BAR/IMD domain-containing adapter protein 2 (Baiap2), Rattus norvegicus [Q6GMN2]

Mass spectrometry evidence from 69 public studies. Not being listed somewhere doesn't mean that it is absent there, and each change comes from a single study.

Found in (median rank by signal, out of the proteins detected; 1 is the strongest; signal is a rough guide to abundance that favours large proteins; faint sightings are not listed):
* lateral septum	no. 180 of 3800 (1 study)
* medial prefrontal cortex	no. 240 of 4500 (1 study)
* visual cortex	no. 180 of 1900 (1 study)
* nucleus accumbens	no. 330 of 5900 (2 studies, 180 to 470)
* hippocampus	no. 300 of 4200 (10 studies, middle half 220 to 440)
* neocortex	no. 340 of 3300 (1 study)
* medial amygdala	no. 410 of 4500 (1 study)
* cerebral cortex	no. 480 of 3900 (1 study)
* frontal cortex	no. 720 of 5800 (2 studies, 210 to 1200)
* brain	no. 720 of 3200 (9 studies, middle half 480 to 780)
* INS-1E cells	no. 1400 of 10000 (1 study)
* prostate	no. 900 of 3900 (1 study)
* submandibular gland	no. 1100 of 4700 (1 study)
* urine	no. 720 of 1900 (1 study)
* Sertoli cells	no. 1100 of 4400 (1 study)
* cerebellum molecular layer	no. 1400 of 5100 (1 study)
* INS-1 832/13 cells	no. 1200 of 3200 (1 study)
* cerebellar white matter	no. 1500 of 4900 (1 study)
* cortical neurons	no. 1800 of 4700 (1 study)
* testis	no. 1400 of 3000 (4 studies, 970 to 2300)
* spinal cord	no. 2200 of 6200 (3 studies, 1100 to 2600)
* INS-1 cells	no. 2100 of 5000 (1 study)
* kidney	no. 1900 of 4000 (6 studies, 1100 to 2900)
* spermatocytes	no. 2000 of 4300 (1 study)
* left atrium	no. 2300 of 5600 (1 study)
* kidney tubules	no. 2400 of 5900 (1 study)
* cultured neuronal cells	no. 2500 of 6300 (1 study)
* right atrium	no. 2400 of 5700 (1 study)
* right ventricle	no. 2800 of 5300 (1 study)
* left ventricle	no. 2900 of 5400 (1 study)
* oligodendrocyte precursor cells	no. 2300 of 3400 (1 study)
* spermatids	no. 2600 of 4200 (1 study)
* liver	no. 2400 of 3500 (4 studies, 1300 to 3200)
* cardiomyocytes	no. 2900 of 4700 (2 studies, 2400 to 3400)
* glomerulus	no. 3400 of 6200 (1 study)
* neurointermediate lobe of pituitary	no. 3700 of 7400 (2 studies, 3700 to 3800)
* trigeminal ganglion	no. 3300 of 4800 (1 study)
* heart	no. 4300 of 6500 (2 studies, 4200 to 4400)
* bone marrow mesenchymal stromal cells	no. 4800 of 7300 (1 study)
* heart primordium	no. 4900 of 7200 (1 study)

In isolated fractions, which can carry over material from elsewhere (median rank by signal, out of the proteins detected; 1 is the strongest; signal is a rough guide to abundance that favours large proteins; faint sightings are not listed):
* frontal cortex, synaptosomes	no. 170 of 6700 (1 study)
* forebrain, postsynaptic density lattice	no. 42 of 360 (1 study)
* hippocampus, synaptoneurosomes	no. 160 of 3800 (1 study)
* prefrontal cortex, synaptosomes	no. 150 of 1800 (1 study)
* spermatids, manchette	no. 150 of 1700 (1 study)
* hippocampus, synaptosomes	no. 170 of 2100 (1 study)
* cultured neurons, membranes	no. 200 of 2300 (1 study)
* striatum, membranes	no. 260 of 2400 (1 study)
* brain, synaptic vesicles	no. 450 of 2300 (2 studies, 280 to 610)
* INS-1E cells, nucleus	no. 1200 of 9300 (1 study)
* INS-1E cells, membranes	no. 1200 of 9300 (1 study)
* INS-1E cells, cytoplasm	no. 1700 of 6800 (1 study)

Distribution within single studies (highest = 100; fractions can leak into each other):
* brain 100, testis 10, kidney 9, spleen 4, down to lung 4
* testis 100, kidney 67, lung 37
* tumor cell spheroids 100, angiotumoroids 69, microvascular fragment spheroids 31
* fractions of INS-1E cells: nucleus 100, membranes 67, whole 55, cytoplasm 45

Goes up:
* angiotumoroid (tumor cells plus microvascular fragments) vs microvascular fragment spheroid — angiotumoroids of primary rat breast tumor cells co-cultured with adipose-derived microvascular fragments in low-attachment culture vs spheroids of rat adipose-derived microvascular fragments grown in low-attachment culture — 2.2-fold (n=4)
* Tbx18 transduction vs GFP transduction — neonatal rat ventricular myocytes in culture — 1.6-fold (n=5)

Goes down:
* thapsigargin 200 nM (24 h) vs untreated — rat INS-1E insulinoma cells — 1.4-fold (n=2)
* 1 day of differentiation vs undifferentiated myoblasts — membrane-enriched fraction of rat L6 myoblast cell line differentiated into myotubes — 1.6-fold (n=3)
* 3 days of differentiation vs undifferentiated myoblasts — membrane-enriched fraction of rat L6 myoblast cell line differentiated into myotubes — 1.6-fold (n=3)
* 7-day myotubes vs undifferentiated myoblasts — membrane-enriched fraction of rat L6 myoblast cell line differentiated into myotubes — 2.1-fold (n=3)

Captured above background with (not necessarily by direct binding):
* wild-type 14-3-3 pull-down vs K49E mutant 14-3-3 pull-down, both with vehicle — GST-14-3-3 epsilon pull-downs from cortical neuron lysate of embryonic rats — quantified only in WT vehicle (n=3)

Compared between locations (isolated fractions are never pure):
* brain vs liver — Rattus norvegicus — quantified only in brain (n=3)
* cytoplasm vs total lysate — Rattus norvegicus INS-1E cells — 1.5-fold lower (n=3)
* nucleus vs total lysate — Rattus norvegicus INS-1E cells — 1.7-fold higher (n=3)
* kidney vs lung — Rattus norvegicus — 2.4-fold higher (n=8, technical repeats)
* kidney vs liver — Rattus norvegicus — quantified only in kidney (n=3)
* liver vs brain — Rattus norvegicus — 26-fold lower (n=8, technical repeats)
* testis vs liver, both fresh frozen — Rattus norvegicus — 3.2-fold higher (n=4)
* testis vs kidney — Rattus norvegicus — 1.5-fold higher (n=4)

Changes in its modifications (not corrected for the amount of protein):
* S455 phosphorylation (Q6GMN2): hyperosmotic stress vs untreated — differentiated rat L6 myotubes — 2.3-fold lower (n=3)